Danio rerio anpepb (Aminopeptidase)

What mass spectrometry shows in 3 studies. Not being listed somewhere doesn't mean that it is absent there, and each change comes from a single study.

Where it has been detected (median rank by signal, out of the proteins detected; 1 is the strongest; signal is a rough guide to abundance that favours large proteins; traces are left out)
  larva: no. 1100 of 6000 (1 study)
  embryo: no. 2400 of 7700 (1 study)
  larval trunk: no. 3800 of 5700 (1 study)